== Protein TonB (tonB), Pseudomonas putida [Q88C75] ==

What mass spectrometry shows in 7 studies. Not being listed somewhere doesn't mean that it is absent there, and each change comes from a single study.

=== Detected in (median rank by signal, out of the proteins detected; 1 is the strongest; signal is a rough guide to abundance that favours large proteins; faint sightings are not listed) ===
cultured cells | no. 1200 of 2100 (3 studies, 660 to 1800)

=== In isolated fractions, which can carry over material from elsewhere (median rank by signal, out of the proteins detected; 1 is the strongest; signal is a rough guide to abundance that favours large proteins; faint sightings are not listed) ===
cultured cells, membranes | no. 680 of 2400 (1 study)

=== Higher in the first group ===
engineered Pseudomonas putida KT2440 strain grown in M9 minimal medium; p-coumarate added to D-alanine and L-malate vs D-alanine and L-malate alone: 11x (n=3)
Pseudomonas putida KT2440 strain HGL0500 cultured in M9 glucose medium; isoprenol vs no isoprenol: 4x (n=3)
Pseudomonas putida KT2440 isoprenol-producing CRISPRi strains; CRISPRi of PP_0813, PP_0814, PP_1769 vs control strain: 7.7x (n=3)
Pseudomonas putida KT2440 isoprenol-producing CRISPRi strains; CRISPRi of PP_0813, PP_0814 vs control strain: 5.9x (n=3)
Pseudomonas putida KT2440 CRISPRi strains engineered for isoprenol production; CRISPRi PP_0368+PP_0812+PP_4189 vs control strain: 3.2x (n=3)
Pseudomonas putida KT2440 CRISPRi strains engineered for isoprenol production; CRISPRi PP_0812+PP_0813+PP_1317 vs control strain: 2.8x (n=3)

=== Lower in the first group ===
Pseudomonas putida KT2440 strain HGL0640 cultured in M9 glucose medium; isoprenol vs no isoprenol: 5.1x (n=3)
Pseudomonas putida KT2440 engineered strain 2595; 48 h vs 8 h in deepwell plates: 2.2x (n=3)